PRKACB Uncharacterized protein in Cavia porcellus

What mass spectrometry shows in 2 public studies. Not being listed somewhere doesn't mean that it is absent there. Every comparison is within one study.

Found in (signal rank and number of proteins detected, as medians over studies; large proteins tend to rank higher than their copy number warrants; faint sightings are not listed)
  cochlea — no. 710 of 1300 (1 study)
  retina — no. 1800 of 6600 (1 study)
  choroid — no. 3300 of 6700 (1 study)
  sclera — no. 3800 of 6100 (1 study)